Title: Effect of 150 mM NaCl for two days on the proteome of wild-type Arabidopsis thaliana seedlings (rows 1–187 of 1496)

Six-day-old wild-type Col-0 Arabidopsis seedlings were transferred to half-strength MS agar with 150 mM NaCl or without added salt. Whole seedlings were harvested after two days and compared by label-free data-independent acquisition mass spectrometry. At this concentration, salt imposes both osmotic stress and sodium toxicity and slows seedling growth.

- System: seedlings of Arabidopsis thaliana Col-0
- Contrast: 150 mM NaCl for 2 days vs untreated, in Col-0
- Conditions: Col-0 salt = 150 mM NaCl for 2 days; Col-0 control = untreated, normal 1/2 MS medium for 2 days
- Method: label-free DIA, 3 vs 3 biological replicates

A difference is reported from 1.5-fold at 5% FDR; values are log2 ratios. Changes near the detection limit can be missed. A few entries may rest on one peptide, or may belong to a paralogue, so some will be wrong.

Of 4566 proteins tested, 764 were higher and 732 lower in “Col-0 salt” than in “Col-0 control”.

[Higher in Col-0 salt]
Glucan endo-1,3-beta-glucosidase, acidic isoform (BG2) [P33157]: +7.8; Thioredoxin reductase 1, mitochondrial (NTR1) [Q39243]: +5.0; Probable peroxygenase 3 (PXG3) [O22788]: +4.7; 1-aminocyclopropane-1-carboxylate oxidase 3 (At1g12010) [O65378]: +4.5; Arginase 1, mitochondrial (ARGAH1) [P46637]: +4.2; Protein SAR DEFICIENT 4 (SARD4) [Q9FLY0]: +4.1; Vegetative storage protein 1 (VSP1) [O49195]: +4.1; NADPH-dependent aldo-keto reductase, chloroplastic (AKR4C9) [Q0PGJ6]: +3.9; Probable inositol 3-phosphate synthase isozyme 3 (IPS3) [Q9LX12]: +3.7; AT3g28220/T19D11_3 (At3g28220) [AT3G28220]: +3.7; Granule-bound starch synthase 1, chloroplastic/amyloplastic (GBSS1) [Q9MAQ0]: +3.7; Arginase 2, chloroplastic/mitochondrial (ARGAH2) [Q9ZPF5]: +3.6; Alpha-galactosidase 1 (AGAL1) [Q9FT97]: +3.6; Cytosolic sulfotransferase 12 (SOT12) [P52839]: +3.4; Acireductone dioxygenase 3 (ARD3) [Q8W108]: +3.4; Beta-D-glucopyranosyl abscisate beta-glucosidase (BGLU18) [Q9SE50]: +3.4; 6,7-dimethyl-8-ribityllumazine synthase, chloroplastic (At2g44050) [O80575]: +3.3; D-3-phosphoglycerate dehydrogenase 2, chloroplastic (PGDH2) [O04130]: +3.3; Embryo-specific protein ATS3A (ATS3A) [Q681K2]: +3.3.
Glucose-1-phosphate adenylyltransferase large subunit 3, chloroplastic (APL3) [P55231]: +3.2; Bifunctional purple acid phosphatase 26 (PAP26) [Q949Y3]: +3.1; Probable inactive beta-glucosidase 25 (BGLU25) [O82772]: +3.1; Oligouridylate-binding protein 1C (UBP1C) [Q9LJH8]: +3.1; 12S seed storage protein CRA1 (CRA1) [P15455]: +3.0; Cystine lyase CORI3 (CORI3) [Q9SUR6]: +3.0; Nitrilase 1 (NIT1) [P32961]: +3.0; Glutathione S-transferase U1 (GSTU1) [Q9ZW30]: +3.0; Nitrilase 2 (NIT2) [P32962]: +2.9; Caffeoyl-CoA O-methyltransferase 1 (CCOAOMT1) [O49499]: +2.9; Vicilin-like seed storage protein At3g22640 (PAP85) [Q9LUJ7]: +2.9; Beta-glucosidase 42 (BGLU42) [Q9FIW4]: +2.8; Defensin-like protein 195 (ATTI1) [Q42328]: +2.8; Leucoanthocyanidin dioxygenase (LDOX) [Q96323]: +2.8; Ribonuclease 1 (RNS1) [P42813]: +2.8; Monodehydroascorbate reductase 3 (MDAR3) [Q9SR59]: +2.8; Probable glucose-1-phosphate adenylyltransferase large subunit, chloroplastic (At2g21590) [Q9SIK1]: +2.8; Beta-glucosidase 31 (BGLU31) [Q9FLU9]: +2.7; IAA-amino acid hydrolase ILR1 (ILR1) [P54968]: +2.7.
Pollen Ole e 1 allergen and extensin family protein (At1g78040) [AT1G78040]: +2.7; AT4G12290.1: +2.7; 12S seed storage protein CRB (CRB) [P15456]: +2.7; 2S seed storage protein 4 (AT2S4) [P15460]: +2.7; Glutathione S-transferase F6 (GSTF6) [P42760]: +2.6; Cytokinin riboside 5'-monophosphate phosphoribohydrolase LOG8 (LOG8) [Q84MC2]: +2.6; Gibberellin-regulated protein 1 (GASA1) [P46689]: +2.6; Calponin-like domain protein (At1g20970) [AT1G20970]: +2.6; AT5G42090.1: +2.5; Serine/arginine-rich splicing factor RSZ22 (RSZ22) [O81126]: +2.5; Small ribosomal subunit protein eS24y (RPS24B) [Q8LC83]: +2.5; Splicing factor 3B subunit 6-like protein (At5g12190) [Q9FMP4]: +2.5; Dehydrin ERD14 (ERD14) [P42763]: +2.5.

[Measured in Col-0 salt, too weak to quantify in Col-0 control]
Acyl carrier protein 2, mitochondrial (MTACP2) [O80800]: 3/3 replicates; Non-specific lipid-transfer protein 4 (LTP4) [Q9LLR6]: 3/3 replicates; Protein AIG2 C (AIG2C) [Q9MBH1]: 3/3 replicates; Jacalin-related lectin 5 (JAL5) [Q9ZU23]: 3/3 replicates; Eukaryotic aspartyl protease family protein (At5g19110) [AT5G19110]: 3/3 replicates; GDSL esterase/lipase At1g54020 (At1g54020) [Q9C5N8]: 3/3 replicates; Probable methyltransferase PMT16 (At2g45750) [O80844]: 3/3 replicates; Jacalin-related lectin 23 (JAL23) [O80948]: 3/3 replicates; Putative extensin (At2g46630) [AT2G46630]: 3/3 replicates; Beta-amylase 5 (BAM5) [P25853]: 3/3 replicates; Protein STRICTOSIDINE SYNTHASE-LIKE 5 (SSL5) [Q9CAZ7]: 3/3 replicates.
Myrosinase-binding protein 2 (F-ATMBP) [Q9SAV1]: 3/3 replicates; Anthocyanidin 3-O-glucoside 2'''-O-xylosyltransferase (A3G2XYLT) [Q9LVW3]: 3/3 replicates; Multiprotein-bridging factor 1a (MBF1A) [Q9SJI8]: 3/3 replicates; Protein groES (At1g23100) [AT1G23100]: 3/3 replicates; Subtilisin-like protease SBT5.3 (AIR3) [Q9ZSP5]: 3/3 replicates; Adenylate kinase 1, chloroplastic (ADK) [Q9ZUU1]: 3/3 replicates; Vicilin-like seed storage protein At4g36700 (At4g36700) [F4JQG6]: 3/3 replicates; Oligopeptide transporter 3 (OPT3) [O23482]: 3/3 replicates; Vegetative storage protein 2 (VSP2) [O82122]: 3/3 replicates; 2S seed storage protein 5 (SESA5) [Q9FH31]: 3/3 replicates; Chalcone synthase (CHS) [P13114]: 3/3 replicates.
Immune-associated nucleotide-binding protein 8 (IAN8) [P54120]: 3/3 replicates; Glutamate decarboxylase 3 (GAD3) [Q9ZPS4]: 3/3 replicates; UDP-glucose 4-epimerase 2 (UGE2) [Q9T0A7]: 3/3 replicates; Aladin (AAAS) [Q8GWR1]: 3/3 replicates; Cytochrome P450 71B26 (CYP71B26) [Q9LTL0]: 3/3 replicates; Jacalin-related lectin 41 (JAL41) [Q9FGC5]: 3/3 replicates; Germin-like protein subfamily 1 member 8 (GLP9) [Q9LEA7]: 3/3 replicates; Transducin/WD40 repeat-like superfamily protein (At4g18905) [AT4G18905]: 3/3 replicates; Probable receptor-like protein kinase At5g38990 (At5g38990) [Q9FID9]: 3/3 replicates; Chorismate mutase 2 (CM2) [Q9S7H4]: 3/3 replicates; UDP-D-apiose/UDP-D-xylose synthase 1 (AXS1) [Q9ZUY6]: 3/3 replicates.
Alpha/beta-Hydrolases superfamily protein (At3g15650) [AT3G15650]: 3/3 replicates; Polyribonucleotide nucleotidyltransferase 2, mitochondrial (PNP2) [Q9S7G6]: 3/3 replicates; Alpha,alpha-trehalose-phosphate synthase [UDP-forming] 5 (TPS5) [O23617]: 3/3 replicates; Pectin acetylesterase 4 (PAE4) [Q9SR23]: 3/3 replicates; GDSL esterase/lipase At2g03980 (At2g03980) [Q9SIF5]: 3/3 replicates; Serine/threonine-protein kinase 12 (BHP) [Q93Z30]: 3/3 replicates; Nicotinamidase 1 (NIC1) [Q8S8F9]: 3/3 replicates; Protein Iojap, chloroplastic (IJ) [Q9LDY9]: 3/3 replicates; Protein CHROMATIN REMODELING 24 (CHR24) [Q8W103]: 3/3 replicates; Heat shock 70 kDa protein BIP3 (BIP3) [Q8H1B3]: 3/3 replicates; Probable disease resistance protein At5g45490 (At5g45490) [Q9FHI7]: 3/3 replicates.
Vesicle-associated membrane protein 713 (VAMP713) [Q9LFP1]: 3/3 replicates; AUGMIN subunit 4 (AUG4) [Q8GYM3]: 3/3 replicates; Methionine gamma-lyase (MGL) [Q9SGU9]: 3/3 replicates; Protein SEED AND ROOT HAIR PROTECTIVE PROTEIN (SRPP) [O81417]: 3/3 replicates; SEC12-like protein 1 (PHF1) [Q8GYE0]: 3/3 replicates; Flavonoid 3'-monooxygenase (CYP75B1) [Q9SD85]: 3/3 replicates; Protein NUCLEAR FUSION DEFECTIVE 2 (NFD2) [Q9FYL8]: 3/3 replicates; Aspartic proteinase A2 (APA2) [Q8VYL3]: 3/3 replicates.

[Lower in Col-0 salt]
Large ribosomal subunit protein uL29z (RPL35A) [Q9SF53]: -4.0; Fasciclin-like arabinogalactan protein 7 (FLA7) [Q9SJ81]: -3.7; Large ribosomal subunit protein uL29c (RPL29) [Q9FJP3]: -3.7; AT1G74730.1: -3.7; Large ribosomal subunit protein uL29y (RPL35B) [O80626]: -3.7; Beta-D-xylosidase 1 (BXL1) [Q9FGY1]: -3.4; Small ribosomal subunit protein bS20c (RPS20) [Q9ASV6]: -3.3; Small ribosomal subunit protein bS18c (rps18) [P56807]: -3.3; Large ribosomal subunit protein uL16c (rpl16) [P56793]: -3.1; Large ribosomal subunit protein eL36x (RPL36C) [Q9LZ57]: -3.0; Small ribosomal subunit protein uS5c (rps5) [P93014]: -2.9; Large ribosomal subunit protein eL8y (RPL7AB) [Q9LZH9]: -2.8; Large ribosomal subunit protein uL24c (RPL24) [P92959]: -2.8.
Large ribosomal subunit protein uL23z (RPL23AA) [Q8LD46]: -2.8; ABC transporter G family member 42 (ABCG42) [Q7PC82]: -2.6; Probable carotenoid cleavage dioxygenase 4, chloroplastic (CCD4) [O49675]: -2.6; Non-specific lipid-transfer protein 5 (LTP5) [Q9XFS7]: -2.6; Fasciclin-like arabinogalactan protein 13 (FLA13) [Q9FFH6]: -2.6; Nitrate reductase [NADH] 1 (NIA1) [P11832]: -2.5; Small ribosomal subunit protein uS7cz/uS7cy (rps7-A) [P61841]: -2.5; Large ribosomal subunit protein uL15c (RPL15) [P25873]: -2.5; Large ribosomal subunit protein bL31c (RPL31) [Q9FWS4]: -2.5; AT3G14900.1: -2.5; Small ribosomal subunit protein eS25w (RPS25E) [Q9T029]: -2.5; Large ribosomal subunit protein bL17c (RPL17) [Q9M385]: -2.5; Lycopene epsilon cyclase, chloroplastic (LUT2) [Q38932]: -2.5.
Pyridoxal reductase, chloroplastic (PLR1) [Q56Y42]: -2.5; Uncharacterized protein (At3g46630) [AT3G46630]: -2.4; AT5G35970 protein (At5g35970) [AT5G35970]: -2.4; ATPase b'-subunit (At4g32260) [AT4G32260]: -2.4; Protodermal factor 1 (PDF1) [Q9S728]: -2.4; Ribosome-recycling factor, chloroplastic (RRF) [Q9M1X0]: -2.4; Large ribosomal subunit protein uL23cz/uL23cy (rpl23-A) [P61845]: -2.4; Small ribosomal subunit protein uS15c (rps15) [P56805]: -2.4; L-ascorbate peroxidase T, chloroplastic (APXT) [Q42593]: -2.3; MLP-like protein 329 (MLP329) [Q9ZVF2]: -2.3; Photosynthetic NDH subunit of subcomplex B 1, chloroplastic (PNSB1) [Q9S9N6]: -2.3; RNA-binding protein CP33, chloroplastic (CP33) [Q39061]: -2.3; Small ribosomal subunit protein uS2c (rps2) [P56797]: -2.3.
DEK domain-containing chromatin-associated protein 4 (DEK4) [F4K4Y5]: -2.3; Large ribosomal subunit protein uL3c (RPL3A) [Q9SKX4]: -2.2; Large ribosomal subunit protein uL22c (rpl22) [P56795]: -2.2; Peroxidase 16 (PER16) [Q96518]: -2.2; Early nodulin-like protein 15 (ENODL15) [Q9SZ51]: -2.2; Cytochrome b6-f complex iron-sulfur subunit, chloroplastic (petC) [Q9ZR03]: -2.2; Large ribosomal subunit protein uL18c (RPL18) [Q9SX68]: -2.2; Small ribosomal subunit protein eS26z (RPS26B) [Q8LPJ7]: -2.2; Small ribosomal subunit protein uS8c (rps8) [P56801]: -2.2; Large ribosomal subunit protein bL20c (rpl20) [P56794]: -2.2; Protein EXORDIUM-like 2 (EXL2) [Q9FE06]: -2.2; Protein CHLORORESPIRATORY REDUCTION 42, chloroplastic (CRR42) [F4K6X0]: -2.1.

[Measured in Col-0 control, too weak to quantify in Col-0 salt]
Protein DUF642 L-GALACTONO-1,4-LACTONE-RESPONSIVE GENE 1 (DGR1) [Q9SSB7]: 3/3 replicates; Protein HOTHEAD (HTH) [Q9S746]: 3/3 replicates; Non-specific lipid transfer protein GPI-anchored 5 (LTPG5) [Q9LJ86]: 3/3 replicates; Formyltetrahydrofolate deformylase 2, mitochondrial (PURU2) [F4JP46]: 3/3 replicates; Signal peptidase complex subunit 3A (At3g05230) [Q9MA96]: 3/3 replicates; (thale cress) hypothetical protein (At5g66590) [AT5G66590]: 3/3 replicates; Cytochrome c biogenesis protein CCS1, chloroplastic (CCS1) [Q9XIA4]: 3/3 replicates; Peptide methionine sulfoxide reductase B6 (MSRB6) [Q8GWF4]: 3/3 replicates; RCc3-like protein (At4g22490) [AT4G22490]: 3/3 replicates; Large ribosomal subunit protein uL24y (RPL26B) [Q9FJX2]: 3/3 replicates; (thale cress) hypothetical protein (At4g12390) [AT4G12390]: 3/3 replicates; Plant cysteine oxidase 3 (PCO3) [Q1G3U6]: 3/3 replicates; Expansin-B3 (EXPB3) [Q9M0I2]: 3/3 replicates; Glucomannan 4-beta-mannosyltransferase 2 (CSLA2) [Q9FNI7]: 3/3 replicates; Sister chromatid cohesion protein PDS5 homolog E (PDS5E) [Q9S9P0]: 3/3 replicates; Protein NRT1/ PTR FAMILY 2.10 (NPF2.10) [Q944G5]: 3/3 replicates.
Patatin-like protein 2 (PLP2) [O48723]: 3/3 replicates; COP1-interacting protein 7 (CIP7) [O80386]: 3/3 replicates; Protein IQ-DOMAIN 31 (IQD31) [Q8L4D8]: 3/3 replicates; Superoxide dismutase [Cu-Zn] 3 (CSD3) [Q9FK60]: 3/3 replicates; Malectin-like domain-containing protein (At1g51840) [AT1G51840]: 3/3 replicates; Tropinone reductase homolog At2g29310 (At2g29310) [Q9ZW14]: 3/3 replicates; Protein DETOXIFICATION 46, chloroplastic (DTX46) [Q8W4G3]: 3/3 replicates; At1g73390 (At1g73390) [AT1G73390]: 3/3 replicates; Threonylcarbamoyl-AMP synthase (At3g01920) [AT3G01920]: 3/3 replicates; PAR1 protein (At3g54040) [AT3G54040]: 3/3 replicates; Prefoldin subunit 6 (PFD6) [Q2HIK4]: 3/3 replicates; Subtilisin-like protease SBT1.2 (SBT1.2) [O64495]: 3/3 replicates; Ribonuclease III domain-containing protein RNC1, chloroplastic (RNC1) [Q9SZV0]: 3/3 replicates; Probable inactive receptor kinase At5g10020 (At5g10020) [Q0WR59]: 3/3 replicates; At1g69520/F10D13_17 (At1g69523) [AT1G69523]: 3/3 replicates; (thale cress) hypothetical protein (At5g04440) [AT5G04440]: 3/3 replicates.
Protein RESISTANCE TO PHYTOPHTHORA 1, chloroplastic (RPH1) [Q9ZU82]: 3/3 replicates.

Jasmonate-responsive proteins such as VSP1 and CORI3 rise under salt. So do defence-related proteins such as BG2 and SARD4, and both arginases, which divert arginine away from polyamine and nitric oxide synthesis. Many chloroplast and cytosolic ribosomal proteins fall, including RPL29, rps18, rpl16 and RPS20, consistent with reduced growth and protein synthesis under stress. Whole seedlings were sampled, so shifts in the proportions of tissues may contribute.